== Proteome of human monocyte-derived macrophages polarized with IL-4 and IL-13 [1-379 of 5696] ==

Monocytes from the blood of healthy donors were differentiated into macrophages in vitro and polarized toward the alternatively activated, anti-inflammatory M2 state with interleukin-4 and interleukin-13. Whole-cell proteomes were measured by label-free mass spectrometry.

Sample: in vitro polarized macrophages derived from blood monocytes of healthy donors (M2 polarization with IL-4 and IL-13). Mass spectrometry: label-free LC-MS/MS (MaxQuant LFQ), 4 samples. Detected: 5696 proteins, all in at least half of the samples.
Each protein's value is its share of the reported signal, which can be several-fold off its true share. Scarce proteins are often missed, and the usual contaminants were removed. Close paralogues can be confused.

ACTG1 (Actin, cytoplasmic 2): 2.6%; VIM (Vimentin): 2.4%; AHNAK (Neuroblast differentiation-associated protein AHNAK): 1.3%; ANXA2/ANXA2P2 (Annexin A2): 1%; FLNA (Filamin-A): 1%; LCP1 (Plastin-2): 0.9%; MYH9 (Myosin-9): 0.9%; PKM (Pyruvate kinase PKM): 0.85%.
ENO1 (Alpha-enolase): 0.79%; PLEC (Plectin): 0.73%; GAPDH (Glyceraldehyde-3-phosphate dehydrogenase): 0.73%; CTSB (Cathepsin B): 0.72%; PSAP (Prosaposin): 0.67%; MSN (Moesin): 0.65%; HSPA8 (Heat shock cognate 71 kDa protein): 0.64%; CLTC (Clathrin heavy chain 1): 0.62%.
TLN1 (Talin-1): 0.56%; EEF1A1/EEF1A1P5 (Elongation factor 1-alpha 1): 0.55%; IQGAP1 (Ras GTPase-activating-like protein IQGAP1): 0.55%; CAPG (Macrophage-capping protein): 0.54%; CFL1 (Cofilin-1): 0.52%; TUBA1B (Tubulin alpha-1B chain): 0.51%; ANXA5 (Annexin A5): 0.5%; PRDX1 (Peroxiredoxin-1): 0.5%.
PGK1 (Phosphoglycerate kinase 1): 0.47%; CTSD (Cathepsin D): 0.46%; CAP1 (Adenylyl cyclase-associated protein 1): 0.44%; HSP90AB1 (Heat shock protein HSP 90-beta): 0.44%; TUBB4B (Tubulin beta-4B chain): 0.44%; TKT (Transketolase): 0.43%; LGALS1 (Galectin-1): 0.43%; EEF2 (Elongation factor 2): 0.42%.
CALR (Calreticulin): 0.41%; PGD (6-phosphogluconate dehydrogenase, decarboxylating): 0.41%; S100A6 (Protein S100-A6): 0.41%; LGALS3 (Galectin-3): 0.41%; PFN1 (Profilin-1): 0.4%; PDIA3 (Protein disulfide-isomerase A3): 0.39%; P4HB (Protein disulfide-isomerase): 0.38%; ALDOA (Fructose-bisphosphate aldolase A): 0.37%.
HSP90B1 (Endoplasmin): 0.37%; ATP5F1B (ATP synthase F(1) complex subunit beta, mitochondrial): 0.34%; YWHAZ (14-3-3 protein zeta/delta): 0.34%; ANXA1 (Annexin A1): 0.33%; GSN (Gelsolin): 0.33%; LMNA (Prelamin-A/C): 0.33%; ALDH1A1 (Aldehyde dehydrogenase 1A1): 0.33%; CTSC (Dipeptidyl peptidase 1): 0.31%.
PPIA (Peptidyl-prolyl cis-trans isomerase A): 0.31%; S100A9 (Protein S100-A9): 0.31%; HSPA5 (Endoplasmic reticulum chaperone BiP): 0.31%; FUCA1 (Tissue alpha-L-fucosidase): 0.3%; F13A1 (Coagulation factor XIII A chain): 0.3%; CSTB (Cystatin-B): 0.29%; TPM3 (Tropomyosin alpha-3 chain): 0.28%; ACTN4 (Alpha-actinin-4): 0.28%.
ATP5F1A (ATP synthase F(1) complex subunit alpha, mitochondrial): 0.28%; LDHA (L-lactate dehydrogenase A chain): 0.28%; S100A8 (Protein S100-A8): 0.27%; ANXA6 (Annexin A6): 0.26%; H2BC21/H2BC3/H2BC17/… (Histone H2B type 2-E): 0.26%; IFI30 (Gamma-interferon-inducible lysosomal thiol reductase): 0.26%; TPI1 (Triosephosphate isomerase): 0.26%; S100A11 (Protein S100-A11): 0.26%.
ITGB2 (Integrin beta-2): 0.26%; VCP (Transitional endoplasmic reticulum ATPase): 0.26%; ACTR3 (Actin-related protein 3): 0.25%; ATP6V1A (V-type proton ATPase catalytic subunit A): 0.24%; DYNC1H1 (Cytoplasmic dynein 1 heavy chain 1): 0.24%; MRC1 (Macrophage mannose receptor 1): 0.24%; HSP90AA1 (Heat shock protein HSP 90-alpha): 0.24%; RNH1 (Ribonuclease inhibitor): 0.24%.
SOD2 (Superoxide dismutase [Mn], mitochondrial): 0.24%; GPNMB (Transmembrane glycoprotein NMB): 0.24%; ANPEP (Aminopeptidase N): 0.23%; CALM3/CALM2/CALM1 (Calmodulin-3): 0.23%; H4C1 (Histone H4): 0.23%; EIF4A1 (Eukaryotic initiation factor 4A-I): 0.23%; CTSS (Cathepsin S): 0.23%; GPI (Glucose-6-phosphate isomerase): 0.22%.
CORO1A (Coronin-1A): 0.22%; HSPA1B/HSPA1A (Heat shock 70 kDa protein 1B): 0.21%; IDH1 (Isocitrate dehydrogenase [NADP] cytoplasmic): 0.21%; VAT1 (Synaptic vesicle membrane protein VAT-1 homolog): 0.21%; CTSZ (Cathepsin Z): 0.2%; HEXB (Beta-hexosaminidase subunit beta): 0.2%; GANAB (Neutral alpha-glucosidase AB): 0.2%; TYMP (Thymidine phosphorylase): 0.19%.
ASAH1 (Acid ceramidase): 0.19%; TXN (Thioredoxin): 0.19%; TALDO1 (Transaldolase): 0.19%; CNDP2 (Cytosolic non-specific dipeptidase): 0.19%; SAMHD1 (Deoxynucleoside triphosphate triphosphohydrolase SAMHD1): 0.19%; GDI2 (Rab GDP dissociation inhibitor beta): 0.19%; HSPD1 (60 kDa heat shock protein, mitochondrial): 0.18%; HNRNPA2B1 (Heterogeneous nuclear ribonucleoproteins A2/B1): 0.18%.
CLIC1 (Chloride intracellular channel protein 1): 0.18%; H2AX (Histone H2AX): 0.18%; MAN2B1 (Lysosomal alpha-mannosidase): 0.18%; RPS27A (Ubiquitin-ribosomal protein eS31 fusion protein): 0.18%; ACTR2 (Actin-related protein 2): 0.18%; ARPC2 (Actin-related protein 2/3 complex subunit 2): 0.18%; LAP3 (Cytosol aminopeptidase): 0.18%; MYL6 (Myosin light polypeptide 6): 0.17%.
CANX (Calnexin): 0.17%; G6PD (Glucose-6-phosphate 1-dehydrogenase): 0.17%; PGAM1 (Phosphoglycerate mutase 1): 0.17%; PDIA4 (Protein disulfide-isomerase A4): 0.16%; LTA4H (Leukotriene A-4 hydrolase): 0.16%; GNAI2 (Guanine nucleotide-binding protein G(i) subunit alpha-2): 0.16%; WDR1 (WD repeat-containing protein 1): 0.16%; FABP5 (Fatty acid-binding protein 5): 0.16%.
ARHGDIB (Rho GDP-dissociation inhibitor 2): 0.16%; UBA1 (Ubiquitin-like modifier-activating enzyme 1): 0.16%; ITGAX (Integrin alpha-X): 0.16%; CAPZB (F-actin-capping protein subunit beta): 0.16%; FERMT3 (Fermitin family homolog 3): 0.15%; FASN (Fatty acid synthase): 0.15%; MDH1 (Malate dehydrogenase, cytoplasmic): 0.15%; ACTC1/ACTA1 (Actin, alpha cardiac muscle 1): 0.15%.
MARCKS (Myristoylated alanine-rich C-kinase substrate): 0.15%; YWHAE (14-3-3 protein epsilon): 0.15%; MVP (Major vault protein): 0.15%; HADHA (Trifunctional enzyme subunit alpha, mitochondrial): 0.15%; NME2 (Nucleoside diphosphate kinase B): 0.15%; BLVRB (Flavin reductase (NADPH)): 0.15%; NAGK (N-acetyl-D-glucosamine kinase): 0.15%; HSD17B4 (Peroxisomal multifunctional enzyme type 2): 0.15%.
ATP6V1B2 (V-type proton ATPase subunit B, brain isoform): 0.15%; HNRNPK (Heterogeneous nuclear ribonucleoprotein K): 0.15%; ANXA4 (Annexin A4): 0.15%; GSTP1 (Glutathione S-transferase P): 0.15%; H3-3A/H3-4/H3-5 (Histone H3.3): 0.15%; RAB7A (Ras-related protein Rab-7a): 0.15%; S100A4 (Protein S100-A4): 0.15%; PPIB (Peptidyl-prolyl cis-trans isomerase B): 0.14%.
RHOA (Transforming protein RhoA): 0.14%; A0A1W2PNV4 (Actin-related protein 2/3 complex subunit 1A): 0.14%; LGMN (Legumain): 0.14%; AKR1A1 (Aldo-keto reductase family 1 member A1): 0.14%; YWHAB (14-3-3 protein beta/alpha): 0.14%; AP1B1 (AP-1 complex subunit beta-1): 0.14%; HADHB (Trifunctional enzyme subunit beta, mitochondrial): 0.14%; DPYSL2 (Dihydropyrimidinase-related protein 2): 0.14%.
TMSB4X (Thymosin beta-4): 0.14%; DBI (Acyl-CoA-binding protein): 0.13%; SLC25A6/SLC25A4 (ADP/ATP translocase 3): 0.13%; TGM2 (Protein-glutamine gamma-glutamyltransferase 2): 0.13%; H2AC20/H2AC18 (Histone H2A type 2-C): 0.13%; WARS1 (Tryptophan--tRNA ligase, cytoplasmic): 0.13%; MDH2 (Malate dehydrogenase, mitochondrial): 0.13%; PTPRC (Receptor-type tyrosine-protein phosphatase C): 0.13%.
LDHB (L-lactate dehydrogenase B chain): 0.13%; HSPA9 (Stress-70 protein, mitochondrial): 0.13%; TUBB (Tubulin beta chain): 0.13%; ACTN1 (Alpha-actinin-1): 0.13%; GM2A (Ganglioside GM2 activator): 0.12%; H1-2 (Histone H1.2): 0.12%; HNRNPA1/HNRNPA1L2/HNRNPA1L3 (Heterogeneous nuclear ribonucleoprotein A1): 0.12%; FBP1 (Fructose-1,6-bisphosphatase 1): 0.12%.
LAMP1 (Lysosome-associated membrane glycoprotein 1): 0.12%; IDH2 (Isocitrate dehydrogenase [NADP], mitochondrial): 0.12%; GSTO1 (Glutathione S-transferase omega-1): 0.12%; PDIA6 (Protein disulfide-isomerase A6): 0.12%; HEXA (Beta-hexosaminidase subunit alpha): 0.12%; CORO1C (Coronin-1C): 0.11%; PSME1 (Proteasome activator complex subunit 1): 0.11%; COTL1 (Coactosin-like protein): 0.11%.
HNRNPU (Heterogeneous nuclear ribonucleoprotein U): 0.11%; CCT8 (T-complex protein 1 subunit theta): 0.11%; TPP1 (Tripeptidyl-peptidase 1): 0.11%; CYBB (NADPH oxidase 2): 0.11%; IQGAP2 (Ras GTPase-activating-like protein IQGAP2): 0.11%; ARF1/ARF3 (ADP-ribosylation factor 1): 0.11%; PARK7 (Parkinson disease protein 7): 0.11%; ALOX15 (Polyunsaturated fatty acid lipoxygenase ALOX15): 0.11%.
CD44 (CD44 antigen): 0.11%; LSP1 (Lymphocyte-specific protein 1): 0.1%; KPNB1 (Importin subunit beta-1): 0.1%; LMNB1 (Lamin-B1): 0.1%; NCF2 (Neutrophil cytosol factor 2): 0.1%; HLA-DRA (HLA class II histocompatibility antigen, DR alpha chain): 0.1%; GLUD1/GLUD2 (Glutamate dehydrogenase 1, mitochondrial): 0.1%; PDXK (Pyridoxal kinase): 0.1%.
CCT5 (T-complex protein 1 subunit epsilon): 0.1%; SND1 (Staphylococcal nuclease domain-containing protein 1): 0.1%; AHCY (Adenosylhomocysteinase): 0.099%; B2M (Beta-2-microglobulin): 0.099%; GPX1 (Glutathione peroxidase 1): 0.099%; RPN1 (Dolichyl-diphosphooligosaccharide--protein glycosyltransferase subunit 1): 0.099%; NPC2 (NPC intracellular cholesterol transporter 2): 0.097%; RACK1 (Small ribosomal subunit protein RACK1): 0.096%.
PABPC1/PABPC3 (Polyadenylate-binding protein 1): 0.096%; MYL12A (Myosin regulatory light chain 12A): 0.096%; GSR (Glutathione reductase, mitochondrial): 0.095%; SNX2 (Sorting nexin-2): 0.093%; VDAC1 (Non-selective voltage-gated ion channel VDAC1): 0.093%; STIP1 (Stress-induced-phosphoprotein 1): 0.093%; EFHD2 (EF-hand domain-containing protein D2): 0.093%; CPVL (Probable serine carboxypeptidase CPVL): 0.093%.
CAT (Catalase): 0.092%; YWHAG (14-3-3 protein gamma): 0.092%; PCBP1 (Poly(rC)-binding protein 1): 0.092%; PTBP1 (Polypyrimidine tract-binding protein 1): 0.092%; GNS (N-acetylglucosamine-6-sulfatase): 0.091%; RPS3 (Small ribosomal subunit protein uS3): 0.091%; RNPEP (Aminopeptidase B): 0.09%; KCTD12 (BTB/POZ domain-containing protein KCTD12): 0.09%.
RPS4X (Small ribosomal subunit protein eS4, X isoform): 0.089%; HK1 (Hexokinase-1): 0.088%; PEBP1 (Phosphatidylethanolamine-binding protein 1): 0.088%; UGP2 (UTP--glucose-1-phosphate uridylyltransferase): 0.088%; SQOR (Sulfide:quinone oxidoreductase, mitochondrial): 0.087%; EIF5A/EIF5AL1/EIF5A2 (Eukaryotic translation initiation factor 5A-1): 0.087%; PRDX3 (Thioredoxin-dependent peroxide reductase, mitochondrial): 0.086%; PDCD6IP (Programmed cell death 6-interacting protein): 0.086%.
ACLY (ATP-citrate synthase): 0.085%; FABP3 (Fatty acid-binding protein, heart): 0.085%; ANXA11 (Annexin A11): 0.085%; CYFIP1 (Cytoplasmic FMR1-interacting protein 1): 0.085%; ARPC4 (Actin-related protein 2/3 complex subunit 4): 0.085%; CCT3 (T-complex protein 1 subunit gamma): 0.084%; BCAP31 (B-cell receptor-associated protein 31): 0.084%; RPSA (Small ribosomal subunit protein uS2): 0.083%.
PRKCSH (Glucosidase 2 subunit beta): 0.083%; AKR1B1 (Aldo-keto reductase family 1 member B1): 0.083%; RPS3A (Small ribosomal subunit protein eS1): 0.083%; RPS12 (Small ribosomal subunit protein eS12): 0.083%; XRCC5 (X-ray repair cross-complementing protein 5): 0.083%; CCT2 (T-complex protein 1 subunit beta): 0.083%; EEF1G (Elongation factor 1-gamma): 0.083%; RAC2 (Ras-related C3 botulinum toxin substrate 2): 0.082%.
HCLS1 (Hematopoietic lineage cell-specific protein): 0.082%; ERP29 (Endoplasmic reticulum resident protein 29): 0.082%; HNRNPM (Heterogeneous nuclear ribonucleoprotein M): 0.081%; NAMPT (Nicotinamide phosphoribosyltransferase): 0.08%; ACSL1 (Long-chain-fatty-acid--CoA ligase 1): 0.08%; VPS35 (Vacuolar protein sorting-associated protein 35): 0.08%; RPL7 (Large ribosomal subunit protein uL30): 0.079%; GAA (Lysosomal alpha-glucosidase): 0.079%.
COPA (Coatomer subunit alpha): 0.079%; ARHGDIA (Rho GDP-dissociation inhibitor 1): 0.079%; IGF2R (Cation-independent mannose-6-phosphate receptor): 0.079%; GRN (Progranulin): 0.079%; CAPZA1 (F-actin-capping protein subunit alpha-1): 0.078%; HNRNPC (Heterogeneous nuclear ribonucleoproteins C1/C2): 0.078%; TXNRD1 (Thioredoxin reductase 1, cytoplasmic): 0.078%; TPM4 (Tropomyosin alpha-4 chain): 0.078%.
TFRC (Transferrin receptor protein 1): 0.078%; EPRS1 (Bifunctional glutamate/proline--tRNA ligase): 0.078%; TPT1 (Translationally-controlled tumor protein): 0.077%; TUFM (Elongation factor Tu, mitochondrial): 0.077%; ESYT1 (Extended synaptotagmin-1): 0.077%; ARPC3 (Actin-related protein 2/3 complex subunit 3): 0.076%; HNRNPA3 (Heterogeneous nuclear ribonucleoprotein A3): 0.076%; PEPD (Xaa-Pro dipeptidase): 0.075%.
VCL (Vinculin): 0.075%; PRDX6 (Peroxiredoxin-6): 0.075%; ACO2 (Aconitate hydratase, mitochondrial): 0.075%; CCT6A (T-complex protein 1 subunit zeta): 0.075%; RPL6 (Large ribosomal subunit protein eL6): 0.074%; RPL3 (Large ribosomal subunit protein uL3): 0.074%; ERP44 (Endoplasmic reticulum resident protein 44): 0.074%; AP2A2 (AP-2 complex subunit alpha-2): 0.074%.
GNB4 (Guanine nucleotide-binding protein subunit beta-4): 0.073%; HLA-A (HLA class I histocompatibility antigen, A alpha chain): 0.073%; CES1 (Liver carboxylesterase 1): 0.073%; ATP2A2 (Sarcoplasmic/endoplasmic reticulum calcium ATPase 2): 0.073%; ATP6V1E1 (V-type proton ATPase subunit E 1): 0.072%; RPL4 (Large ribosomal subunit protein uL4): 0.072%; RPS5 (Small ribosomal subunit protein uS7): 0.072%; EHD4 (EH domain-containing protein 4): 0.072%.
PSMD2 (26S proteasome non-ATPase regulatory subunit 2): 0.072%; ALDH2 (Aldehyde dehydrogenase, mitochondrial): 0.072%; EEF1D (Elongation factor 1-delta): 0.072%; TCP1 (T-complex protein 1 subunit alpha): 0.071%; GRB2 (Growth factor receptor-bound protein 2): 0.071%; CDC42 (Cell division control protein 42 homolog): 0.071%; LRP1 (Prolow-density lipoprotein receptor-related protein 1): 0.071%; ITGAM (Integrin alpha-M): 0.071%.
RPS9 (Small ribosomal subunit protein uS4): 0.071%; HMGB1/HMGB1P1 (High mobility group protein B1): 0.07%; MYOF (Myoferlin): 0.07%; HNRNPL (Heterogeneous nuclear ribonucleoprotein L): 0.07%; HSPB1 (Heat shock protein beta-1): 0.069%; HYOU1 (Hypoxia up-regulated protein 1): 0.069%; PRKDC (DNA-dependent protein kinase catalytic subunit): 0.069%; NPM1 (Nucleophosmin): 0.069%.
CORO1B (Coronin-1B): 0.069%; TWF2 (Twinfilin-2): 0.069%; ATP1A1 (Sodium/potassium-transporting ATPase subunit alpha-1): 0.069%; CS (Citrate synthase, mitochondrial): 0.068%; RAB1A (Ras-related protein Rab-1A): 0.068%; ARPC5 (Actin-related protein 2/3 complex subunit 5): 0.068%; NSF (Vesicle-fusing ATPase): 0.068%; NCL (Nucleolin): 0.068%.
MYO1F (Unconventional myosin-If): 0.068%; SH3BGRL3 (SH3 domain-binding glutamic acid-rich-like protein 3): 0.068%; TAGLN2 (Transgelin-2): 0.067%; CD209 (CD209 antigen): 0.067%; PPP2R1A (Serine/threonine-protein phosphatase 2A 65 kDa regulatory subunit A alpha isoform): 0.067%; RAN (GTP-binding nuclear protein Ran): 0.067%; HSPA4 (Heat shock 70 kDa protein 4): 0.066%; HSPH1 (Heat shock protein 105 kDa): 0.066%.
RNF213 (E3 ubiquitin-protein ligase RNF213): 0.066%; RAP1B/RAP1BL (Ras-related protein Rap-1b): 0.066%; PSME2 (Proteasome activator complex subunit 2): 0.066%; LASP1 (LIM and SH3 domain protein 1): 0.066%; RPL5 (Large ribosomal subunit protein uL18): 0.065%; ILF3 (Interleukin enhancer-binding factor 3): 0.065%; GLB1 (Beta-galactosidase): 0.065%; CD68 (Macrosialin): 0.065%.
CCT4 (T-complex protein 1 subunit delta): 0.065%; RPN2 (Dolichyl-diphosphooligosaccharide--protein glycosyltransferase subunit 2): 0.064%; EIF3A (Eukaryotic translation initiation factor 3 subunit A): 0.064%; PLEK (Pleckstrin): 0.064%; SFPQ (Splicing factor, proline- and glutamine-rich): 0.064%; STAT1 (Signal transducer and activator of transcription 1-alpha/beta): 0.064%; H1-5 (Histone H1.5): 0.064%; CCT7 (T-complex protein 1 subunit eta): 0.064%.
HLA-DRB1 (HLA class II histocompatibility antigen, DRB1 beta chain): 0.064%; MACROH2A1 (Core histone macro-H2A.1): 0.064%; NONO (Non-POU domain-containing octamer-binding protein): 0.064%; SERPINB2 (Plasminogen activator inhibitor 2): 0.063%; XRCC6 (X-ray repair cross-complementing protein 6): 0.063%; RPS8 (Small ribosomal subunit protein eS8): 0.063%; CAPNS1 (Calpain small subunit 1): 0.062%; FSCN1 (Fascin): 0.062%.
KYNU (Kynureninase): 0.062%; SLC25A3 (Solute carrier family 25 member 3): 0.062%; RRBP1 (Ribosome-binding protein 1): 0.061%; RPLP2 (Large ribosomal subunit protein P2): 0.061%; PTPN6 (Tyrosine-protein phosphatase non-receptor type 6): 0.061%; HNRNPH1 (Heterogeneous nuclear ribonucleoprotein H): 0.06%; MAT2A (S-adenosylmethionine synthase isoform type-2): 0.06%; PLIN3 (Perilipin-3): 0.06%.
RAB5C (Ras-related protein Rab-5C): 0.06%; PFKL (ATP-dependent 6-phosphofructokinase, liver type): 0.06%; ALDH9A1 (4-trimethylaminobutyraldehyde dehydrogenase): 0.06%; PPP1CA (Serine/threonine-protein phosphatase PP1-alpha catalytic subunit): 0.06%; AP2M1 (AP-2 complex subunit mu): 0.06%; UQCRC2 (Cytochrome b-c1 complex subunit 2, mitochondrial): 0.06%; HNRNPD (Heterogeneous nuclear ribonucleoprotein D0): 0.059%; RPL10 (Large ribosomal subunit protein uL16): 0.059%.
NCKAP1L (Nck-associated protein 1-like): 0.059%; CAPN1 (Calpain-1 catalytic subunit): 0.059%; ARPC1B (Actin-related protein 2/3 complex subunit 1B): 0.058%; RPS2 (Small ribosomal subunit protein uS5): 0.058%; PYGL (Glycogen phosphorylase, liver form): 0.058%; MAPK1 (Mitogen-activated protein kinase 1): 0.058%; SLC3A2 (Amino acid transporter heavy chain SLC3A2): 0.058%; RPL7A (Large ribosomal subunit protein eL8): 0.058%.
RPLP0 (Large ribosomal subunit protein uL10): 0.058%; CD163 (Scavenger receptor cysteine-rich type 1 protein M130): 0.057%; PRKAR1A (cAMP-dependent protein kinase type I-alpha regulatory subunit): 0.057%; COPB2 (Coatomer subunit beta'): 0.057%; LRPPRC (Leucine-rich PPR motif-containing protein, mitochondrial): 0.057%; RTN4 (Reticulon-4): 0.057%; UGGT1 (UDP-glucose:glycoprotein glucosyltransferase 1): 0.056%; COPB1 (Coatomer subunit beta): 0.056%.
NPL (N-acetylneuraminate lyase): 0.056%; HK3 (Hexokinase-3): 0.055%; UQCRC1 (Cytochrome b-c1 complex subunit 1, mitochondrial): 0.055%; RHOG (Rho-related GTP-binding protein RhoG): 0.055%; PSMA1 (Proteasome subunit alpha type-1): 0.055%; DHX9 (ATP-dependent RNA helicase A): 0.054%; STXBP2 (Syntaxin-binding protein 2): 0.054%; DDX17 (Probable ATP-dependent RNA helicase DDX17): 0.053%.
DDX3X (ATP-dependent RNA helicase DDX3X): 0.053%; PYGB (Glycogen phosphorylase, brain form): 0.053%; STAB1 (Stabilin-1): 0.053%; CTSA (Lysosomal protective protein): 0.053%; COPG1 (Coatomer subunit gamma-1): 0.053%; PCK2 (Phosphoenolpyruvate carboxykinase [GTP], mitochondrial): 0.053%; DPP7 (Dipeptidyl peptidase 2): 0.053%; RPS11 (Small ribosomal subunit protein uS17): 0.052%.
ATP6V1C1 (V-type proton ATPase subunit C 1): 0.052%; SLC25A5 (ADP/ATP translocase 2): 0.052%; NPEPPS (Puromycin-sensitive aminopeptidase): 0.052%.

Cytoskeletal and motility proteins lead the list: actin, vimentin, filamin A, plastin-2 (LCP1), myosin-9 and moesin. Glycolytic enzymes and lysosomal proteins such as cathepsins B and D and prosaposin are also prominent, as expected for phagocytic cells. The macrophage-capping protein CAPG and galectin-3 are also abundant.